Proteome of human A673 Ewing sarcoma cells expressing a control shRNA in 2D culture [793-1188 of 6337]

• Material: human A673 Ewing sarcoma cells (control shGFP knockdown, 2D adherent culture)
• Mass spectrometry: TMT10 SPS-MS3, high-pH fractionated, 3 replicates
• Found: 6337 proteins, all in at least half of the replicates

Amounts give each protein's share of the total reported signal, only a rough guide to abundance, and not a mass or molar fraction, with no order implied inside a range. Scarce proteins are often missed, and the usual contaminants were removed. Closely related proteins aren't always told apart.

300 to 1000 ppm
BCHE (Cholinesterase); C1QBP (Complement component 1 Q subcomponent-binding protein, mitochondrial); DNAJC11 (DnaJ homolog subfamily C member 11); EIF5 (Eukaryotic translation initiation factor 5); FLOT2 (Flotillin-2); GDI1 (Rab GDP dissociation inhibitor alpha); GFM1 (Elongation factor G, mitochondrial); HM13 (Signal peptide peptidase); LMNA (Prelamin-A/C); LRBA (Lipopolysaccharide-responsive and beige-like anchor protein); LSS (Lanosterol synthase); ME2 (NAD-dependent malic enzyme, mitochondrial); MIA3 (Transport and Golgi organization protein 1 homolog); MTA2 (Metastasis-associated protein MTA2); NAP1L1 (Nucleosome assembly protein 1-like 1); NOP14 (Nucleolar protein 14); PLCG1 (1-phosphatidylinositol 4,5-bisphosphate phosphodiesterase gamma-1); PPP2R5D (Serine/threonine-protein phosphatase 2A 56 kDa regulatory subunit delta isoform).
PPP6R3 (Serine/threonine-protein phosphatase 6 regulatory subunit 3); PRDX5 (Peroxiredoxin-5, mitochondrial); PRKCSH (Glucosidase 2 subunit beta); PTGES3 (Prostaglandin E synthase 3); PTPRF (Receptor-type tyrosine-protein phosphatase F); RAB13 (Ras-related protein Rab-13); RPL17 (Large ribosomal subunit protein uL22); RPL21 (Large ribosomal subunit protein eL21); RPL26 (Large ribosomal subunit protein uL24); RPL32 (Large ribosomal subunit protein eL32); RSRC2 (Arginine/serine-rich coiled-coil protein 2); SET (Protein SET); SRP68 (Signal recognition particle subunit SRP68); STT3B (Dolichyl-diphosphooligosaccharide--protein glycosyltransferase subunit STT3B); TXNL1 (Thioredoxin-like protein 1); WDR43 (WD repeat-containing protein 43); XPOT (Exportin-T); YKT6 (Synaptobrevin homolog YKT6).

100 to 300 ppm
AASS (Alpha-aminoadipic semialdehyde synthase, mitochondrial); ABCB7 (Iron-sulfur clusters transporter ABCB7, mitochondrial); ABCF2 (ATP-binding cassette sub-family F member 2); ABHD6 (Monoacylglycerol lipase ABHD6); ADK (Adenosine kinase); ADSS2 (Adenylosuccinate synthetase isozyme 2); AGPS (Alkyldihydroxyacetonephosphate synthase, peroxisomal); AIMP2 (Aminoacyl tRNA synthase complex-interacting multifunctional protein 2); ALDH7A1 (Alpha-aminoadipic semialdehyde dehydrogenase); ANLN (Anillin); ANO6 (Anoctamin-6); ANP32A (Acidic leucine-rich nuclear phosphoprotein 32 family member A); AP1G1 (AP-1 complex subunit gamma-1); AP1M1 (AP-1 complex subunit mu-1); APMAP (Adipocyte plasma membrane-associated protein); AQR (RNA helicase aquarius); ARF4 (ADP-ribosylation factor 4).
ARHGAP1 (Rho GTPase-activating protein 1); ARID1A (AT-rich interactive domain-containing protein 1A); ARL8B (ADP-ribosylation factor-like protein 8B); ARPC4 (Actin-related protein 2/3 complex subunit 4); ATAD2 (ATPase family AAA domain-containing protein 2); ATP13A1 (Endoplasmic reticulum transmembrane helix translocase); ATP5PD (ATP synthase peripheral stalk subunit d, mitochondrial); ATP5PO (ATP synthase peripheral stalk subunit OSCP, mitochondrial); ATP6V1C1 (V-type proton ATPase subunit C 1); ATP6V1H (V-type proton ATPase subunit H); BPNT1 (3'(2'),5'-bisphosphate nucleotidase 1); BTF3 (Transcription factor BTF3); BUB1B (Mitotic checkpoint serine/threonine-protein kinase BUB1 beta); BUB3 (Mitotic checkpoint protein BUB3); BYSL (Bystin); CAB39 (Calcium-binding protein 39); CAPN2 (Calpain-2 catalytic subunit).
CARM1 (Histone-arginine methyltransferase CARM1); CARS1 (Cysteine--tRNA ligase, cytoplasmic); CBR1 (Carbonyl reductase [NADPH] 1); CCDC47 (PAT complex subunit CCDC47); CDK2 (Cyclin-dependent kinase 2); CHD3 (Chromodomain-helicase-DNA-binding protein 3); CHD9 (Chromodomain-helicase-DNA-binding protein 9); CIP2A (Protein CIP2A); CLASP1 (CLIP-associating protein 1); CNDP2 (Cytosolic non-specific dipeptidase); CNP (2',3'-cyclic-nucleotide 3'-phosphodiesterase); COMT (Catechol O-methyltransferase); COPS2 (COP9 signalosome complex subunit 2); COPS3 (COP9 signalosome complex subunit 3); CORO1B (Coronin-1B); CPD (Carboxypeptidase D); CPSF1 (Cleavage and polyadenylation specificity factor subunit 1).
CPSF2 (Cleavage and polyadenylation specificity factor subunit 2); CPSF3 (Cleavage and polyadenylation specificity factor subunit 3); CPSF6 (Cleavage and polyadenylation specificity factor subunit 6); CPSF7 (Cleavage and polyadenylation specificity factor subunit 7); CPVL (Probable serine carboxypeptidase CPVL); CRYZ (Quinone oxidoreductase); CSK (Tyrosine-protein kinase CSK); CSNK2A1 (Casein kinase II subunit alpha); CSNK2A2 (Casein kinase II subunit alpha'); CSTF3 (Cleavage stimulation factor subunit 3); CTBP1 (C-terminal-binding protein 1); CTNNBL1 (Beta-catenin-like protein 1); CUL5 (Cullin-5); DAP3 (Small ribosomal subunit protein mS29); DAPK1 (Death-associated protein kinase 1); DBN1 (Drebrin); DDR2 (Discoidin domain-containing receptor 2).
DDX10 (Probable ATP-dependent RNA helicase DDX10); DDX24 (ATP-dependent RNA helicase DDX24); DDX27 (Probable ATP-dependent RNA helicase DDX27); DDX42 (ATP-dependent RNA helicase DDX42); DDX47 (Probable ATP-dependent RNA helicase DDX47); DIMT1 (Dimethyladenosine transferase); DLST (Dihydrolipoyllysine-residue succinyltransferase component of 2-oxoglutarate dehydrogenase complex, mitochondrial); DNAAF5 (Dynein axonemal assembly factor 5); DNAJC13 (DnaJ homolog subfamily C member 13); DOCK7 (Dedicator of cytokinesis protein 7); DTYMK (Thymidylate kinase); DYNLL1 (Dynein light chain 1, cytoplasmic); ECH1 (Delta(3,5)-Delta(2,4)-dienoyl-CoA isomerase, mitochondrial); ECHS1 (Enoyl-CoA hydratase, mitochondrial); EDC4 (Enhancer of mRNA-decapping protein 4); EEF1E1 (Eukaryotic translation elongation factor 1 epsilon-1); EHD4 (EH domain-containing protein 4).
EIF2AK2 (Interferon-induced, double-stranded RNA-activated protein kinase); EIF2B1 (Translation initiation factor eIF2B subunit alpha); EIF3F (Eukaryotic translation initiation factor 3 subunit F); EIF4B (Eukaryotic translation initiation factor 4B); EIF4H (Eukaryotic translation initiation factor 4H); ELAC2 (Zinc phosphodiesterase ELAC protein 2); ELP1 (Elongator complex protein 1); EMG1 (Ribosomal RNA small subunit methyltransferase NEP1); EML4 (Echinoderm microtubule-associated protein-like 4); ENO2 (Gamma-enolase); ERLIN1 (Erlin-1); ERO1A (ERO1-like protein alpha); ETFA (Electron transfer flavoprotein subunit alpha, mitochondrial); ETFB (Electron transfer flavoprotein subunit beta); FABP5 (Fatty acid-binding protein 5); FAF1 (FAS-associated factor 1); FARSA (Phenylalanine--tRNA ligase alpha subunit).
FEN1 (Flap endonuclease 1); FKBP3 (Peptidyl-prolyl cis-trans isomerase FKBP3); FKBP8 (Peptidyl-prolyl cis-trans isomerase FKBP8); FUBP1 (Far upstream element-binding protein 1); FUS (RNA-binding protein FUS); FXR1 (RNA-binding protein FXR1); G3BP1 (Ras GTPase-activating protein-binding protein 1); GALNT2 (Polypeptide N-acetylgalactosaminyltransferase 2); GAPVD1 (GTPase-activating protein and VPS9 domain-containing protein 1); GBF1 (Golgi-specific brefeldin A-resistance guanine nucleotide exchange factor 1); GLO1 (Lactoylglutathione lyase); GNA11 (Guanine nucleotide-binding protein subunit alpha-11); GNAS (Guanine nucleotide-binding protein G(s) subunit alpha isoforms short); GNPDA1 (Glucosamine-6-phosphate deaminase 1); GRPEL1 (GrpE protein homolog 1, mitochondrial); GSS (Glutathione synthetase); GSTM4 (Glutathione S-transferase Mu 4).
GTF3C1 (General transcription factor 3C polypeptide 1); H2AC4 (Histone H2A type 1-B/E); HACD3 (Very-long-chain (3R)-3-hydroxyacyl-CoA dehydratase 3); HBS1L (HBS1-like protein); HDAC1 (Histone deacetylase 1); HDGF (Hepatoma-derived growth factor); HMOX2 (Heme oxygenase 2); HNRNPAB (Heterogeneous nuclear ribonucleoprotein A/B); HPRT1 (Hypoxanthine-guanine phosphoribosyltransferase); HSPA14 (Heat shock 70 kDa protein 14); IDH3B (Isocitrate dehydrogenase [NAD] subunit beta, mitochondrial); IDI1 (Isopentenyl-diphosphate Delta-isomerase 1); ILVBL (2-hydroxyacyl-CoA lyase 2); IPO11 (Importin-11); ISYNA1 (Inositol-3-phosphate synthase 1); KIF1A (Kinesin-like protein KIF1A); KIF2C (Kinesin-like protein KIF2C).
KIF4A (Chromosome-associated kinesin KIF4A); KNTC1 (Kinetochore-associated protein 1); KPNA3 (Importin subunit alpha-4); KPNA6 (Importin subunit alpha-7); LAP3 (Cytosol aminopeptidase); LEMD3 (Inner nuclear membrane protein Man1); LRRC40 (Leucine-rich repeat-containing protein 40); MAGED2 (Melanoma-associated antigen D2); MAP2K2 (Dual specificity mitogen-activated protein kinase kinase 2); MAP4K4 (Mitogen-activated protein kinase kinase kinase kinase 4); MAPK1 (Mitogen-activated protein kinase 1); MCMBP (Mini-chromosome maintenance complex-binding protein); MCTS1 (Malignant T-cell-amplified sequence 1); METAP2 (Methionine aminopeptidase 2); MLEC (Malectin); MMUT (Methylmalonyl-CoA mutase, mitochondrial); MOGS (Mannosyl-oligosaccharide glucosidase).
MOV10 (Helicase MOV-10); MRPS27 (Small ribosomal subunit protein mS27); MT-CO2 (Cytochrome c oxidase subunit 2); MTA1 (Metastasis-associated protein MTA1); MTHFD1L (Monofunctional C1-tetrahydrofolate synthase, mitochondrial); MTOR (Serine/threonine-protein kinase mTOR); MYDGF (Myeloid-derived growth factor); MYO1C (Unconventional myosin-Ic); NAPA (Alpha-soluble NSF attachment protein); NCAPD3 (Condensin-2 complex subunit D3); NCBP1 (Nuclear cap-binding protein subunit 1); NCLN (BOS complex subunit NCLN); NDUFS2 (NADH dehydrogenase [ubiquinone] iron-sulfur protein 2, mitochondrial); NDUFS3 (NADH dehydrogenase [ubiquinone] iron-sulfur protein 3, mitochondrial); NEO1 (Neogenin); NHLRC2 (NHL repeat-containing protein 2); NIPSNAP2 (Protein NipSnap homolog 2).
NKTR (NK-tumor recognition protein); NMT1 (Glycylpeptide N-tetradecanoyltransferase 1); NOC2L (Nucleolar complex protein 2 homolog); NOC3L (Nucleolar complex protein 3 homolog); NOL11 (Nucleolar protein 11); NOS1 (Nitric oxide synthase 1); NPLOC4 (Nuclear protein localization protein 4 homolog); NR0B1 (Nuclear receptor subfamily 0 group B member 1); NSF (Vesicle-fusing ATPase); NUDCD1 (NudC domain-containing protein 1); NUP133 (Nuclear pore complex protein Nup133); NUP160 (Nuclear pore complex protein Nup160); NUP214 (Nuclear pore complex protein Nup214); NUTF2 (Nuclear transport factor 2); OGA (Protein O-GlcNAcase); OSBPL8 (Oxysterol-binding protein-related protein 8); OTUB1 (Ubiquitin thioesterase OTUB1).
OXA1L (Mitochondrial inner membrane protein OXA1L); PABPC4 (Polyadenylate-binding protein 4); PAK2 (Serine/threonine-protein kinase PAK 2); PAPOLA (Poly(A) polymerase alpha); PDHB (Pyruvate dehydrogenase E1 component subunit beta, mitochondrial); PDLIM5 (PDZ and LIM domain protein 5); PEBP1 (Phosphatidylethanolamine-binding protein 1); PELP1 (Proline-, glutamic acid- and leucine-rich protein 1); PFN2 (Profilin-2); PGAM5 (Serine/threonine-protein phosphatase PGAM5, mitochondrial); PHIP (PH-interacting protein); PLAA (Phospholipase A-2-activating protein); PLD3 (5'-3' exonuclease PLD3); PLK1 (Serine/threonine-protein kinase PLK1); PLRG1 (Pleiotropic regulator 1); PLS3 (Plastin-3); PNISR (Arginine/serine-rich protein PNISR).
POLA1 (DNA polymerase alpha catalytic subunit); POLD1 (DNA polymerase delta catalytic subunit); POLE (DNA polymerase epsilon catalytic subunit A); POLR1A (DNA-directed RNA polymerase I subunit RPA1); POLRMT (DNA-directed RNA polymerase, mitochondrial); PPA2 (Inorganic pyrophosphatase 2, mitochondrial); PPFIA1 (Liprin-alpha-1); PPID (Peptidyl-prolyl cis-trans isomerase D); PPIF (Peptidyl-prolyl cis-trans isomerase F, mitochondrial); PPM1G (Protein phosphatase 1G); PPME1 (Protein phosphatase methylesterase 1); PPP2CB (Serine/threonine-protein phosphatase 2A catalytic subunit beta isoform); PPP3CA (Protein phosphatase 3 catalytic subunit alpha); PPP4R3A (Serine/threonine-protein phosphatase 4 regulatory subunit 3A); PPWD1 (Peptidylprolyl isomerase domain and WD repeat-containing protein 1); PREX1 (Phosphatidylinositol 3,4,5-trisphosphate-dependent Rac exchanger 1 protein); PRKAR2A (cAMP-dependent protein kinase type II-alpha regulatory subunit).
PRPF31 (U4/U6 small nuclear ribonucleoprotein Prp31); PRPF38A (Pre-mRNA-splicing factor 38A); PRPF38B (Pre-mRNA-splicing factor 38B); PRPF4 (U4/U6 small nuclear ribonucleoprotein Prp4); PRXL2A (Peroxiredoxin-like 2A); PSAP (Prosaposin); PSIP1 (PC4 and SFRS1-interacting protein); PSMB2 (Proteasome subunit beta type-2); PSMB3 (Proteasome subunit beta type-3); PSMB4 (Proteasome subunit beta type-4); PSMB6 (Proteasome subunit beta type-6); PSMD14 (26S proteasome non-ATPase regulatory subunit 14); PSMD5 (26S proteasome non-ATPase regulatory subunit 5); PSME1 (Proteasome activator complex subunit 1); PSME3 (Proteasome activator complex subunit 3); PSME4 (Proteasome activator complex subunit 4); PTCD3 (Small ribosomal subunit protein mS39).
PTK7 (Inactive tyrosine-protein kinase 7); PTPN11 (Tyrosine-protein phosphatase non-receptor type 11); PWP2 (Periodic tryptophan protein 2 homolog); RAB1B (Ras-related protein Rab-1B); RABGAP1 (Rab GTPase-activating protein 1); RAP1GDS1 (Rap1 GTPase-GDP dissociation stimulator 1); RB1 (Retinoblastoma-associated protein); RBM14 (RNA-binding protein 14); RCC1 (Regulator of chromosome condensation); RCN1 (Reticulocalbin-1); RDH11 (Retinol dehydrogenase 11); RFC2 (Replication factor C subunit 2); RFC3 (Replication factor C subunit 3); RFC4 (Replication factor C subunit 4); RHOT2 (Mitochondrial Rho GTPase 2); RNH1 (Ribonuclease inhibitor); RPL13 (Large ribosomal subunit protein eL13).
RPL24 (Large ribosomal subunit protein eL24); RPL27 (Large ribosomal subunit protein eL27); RPL27A (Large ribosomal subunit protein uL15); RPL31 (Large ribosomal subunit protein eL31); RPL34 (Large ribosomal subunit protein eL34); RPS12 (Small ribosomal subunit protein eS12); RPS13 (Small ribosomal subunit protein uS15); RPS18 (Small ribosomal subunit protein uS13); RPS24 (Small ribosomal subunit protein eS24); RPS25 (Small ribosomal subunit protein eS25); RPS26 (Small ribosomal subunit protein eS26); RPS5 (Small ribosomal subunit protein uS7); RRP1B (Ribosomal RNA processing protein 1 homolog B); RSRC1 (Serine/Arginine-related protein 53); RTF1 (RNA polymerase-associated protein RTF1 homolog); RTN4 (Reticulon-4); RTRAF (RNA transcription, translation and transport factor protein).
SACM1L (Phosphatidylinositol-3-phosphatase SAC1); SBDS (Ribosome maturation protein SBDS); SCRIB (Protein scribble homolog); SCRN1 (Secernin-1); SEC22B (Vesicle-trafficking protein SEC22b); SEC23A (Protein transport protein Sec23A); SEC31A (Protein transport protein Sec31A); SEC61A1 (Protein transport protein Sec61 subunit alpha isoform 1); SEC62 (Translocation protein SEC62); SEPTIN11 (Septin-11); SFXN1 (Sideroflexin-1); SIN3A (Paired amphipathic helix protein Sin3a); SKIC3 (Superkiller complex protein 3); SKP1 (S-phase kinase-associated protein 1); SLC25A1 (Tricarboxylate transport protein, mitochondrial); SLC25A11 (Mitochondrial 2-oxoglutarate/malate carrier protein); SLC7A5 (Large neutral amino acids transporter small subunit 1).
SLK (STE20-like serine/threonine-protein kinase); SNRNP40 (U5 small nuclear ribonucleoprotein 40 kDa protein); SNRPA (U1 small nuclear ribonucleoprotein A); SNRPD2 (Small nuclear ribonucleoprotein Sm D2); SNRPD3 (Small nuclear ribonucleoprotein Sm D3); SRM (Spermidine synthase); SRP72 (Signal recognition particle subunit SRP72); SRPK1 (SRSF protein kinase 1); SRRT (Serrate RNA effector molecule homolog); SRSF3 (Serine/arginine-rich splicing factor 3); STK26 (Serine/threonine-protein kinase 26); STOM (Stomatin); STOML2 (Stomatin-like protein 2, mitochondrial); SUN1 (SUN domain-containing protein 1); SUPT6H (Transcription elongation factor SPT6); SYMPK (Symplekin); TBC1D15 (TBC1 domain family member 15).
TBCA (Tubulin-specific chaperone A); TBCD (Tubulin-specific chaperone D); TFG (Protein TFG); THOC3 (THO complex subunit 3); THOP1 (Thimet oligopeptidase); TIA1 (Cytotoxic granule associated RNA binding protein TIA1); TIMM50 (Mitochondrial import inner membrane translocase subunit TIM50); TIPRL (TIP41-like protein); TKFC (Triokinase/FMN cyclase); TM9SF3 (Transmembrane 9 superfamily member 3); TMED2 (Transmembrane emp24 domain-containing protein 2); TMEM109 (Voltage-gated monoatomic cation channel TMEM109); TMEM214 (Transmembrane protein 214); TMEM43 (Transmembrane protein 43); TMX2 (Thioredoxin-related transmembrane protein 2); TMX3 (Protein disulfide-isomerase TMX3); TNPO3 (Transportin-3).
TOR1AIP1 (Torsin-1A-interacting protein 1); TPM4 (Tropomyosin alpha-4 chain); TPR (Nucleoprotein TPR); TRA2A (Transformer-2 protein homolog alpha); TRIM25 (E3 ubiquitin/ISG15 ligase TRIM25); TRRAP (Transformation/transcription domain-associated protein); TSN (Translin); TSR1 (Pre-rRNA-processing protein TSR1 homolog); TWF1 (Twinfilin-1); TYMS (Thymidylate synthase); UBA6 (Ubiquitin-like modifier-activating enzyme 6); UBE2L3 (Ubiquitin-conjugating enzyme E2 L3); UBE3A (Ubiquitin-protein ligase E3A); UBR5 (E3 ubiquitin-protein ligase UBR5); UBTF (Nucleolar transcription factor 1); UCHL5 (Ubiquitin carboxyl-terminal hydrolase isozyme L5); UFL1 (E3 UFM1-protein ligase 1).
UGP2 (UTP--glucose-1-phosphate uridylyltransferase); UHRF1 (E3 ubiquitin-protein ligase UHRF1); UNC45A (Protein unc-45 homolog A); UQCRFS1 (Cytochrome b-c1 complex subunit Rieske, mitochondrial); USO1 (General vesicular transport factor p115); USP10 (Ubiquitin carboxyl-terminal hydrolase 10); USP15 (Ubiquitin carboxyl-terminal hydrolase 15); USP24 (Ubiquitin carboxyl-terminal hydrolase 24); UTP15 (U3 small nucleolar RNA-associated protein 15 homolog); UTP4 (U3 small nucleolar RNA-associated protein 4 homolog); VAPB (Vesicle-associated membrane protein-associated protein B/C); VPS26A (Vacuolar protein sorting-associated protein 26A); VPS29 (Vacuolar protein sorting-associated protein 29); WDHD1 (WD repeat and HMG-box DNA-binding protein 1); WDR36 (WD repeat-containing protein 36); WDR75 (WD repeat-containing protein 75); XPO7 (Exportin-7).
YARS2 (Tyrosine--tRNA ligase, mitochondrial); YBX1 (Y-box-binding protein 1); YES1 (Tyrosine-protein kinase Yes).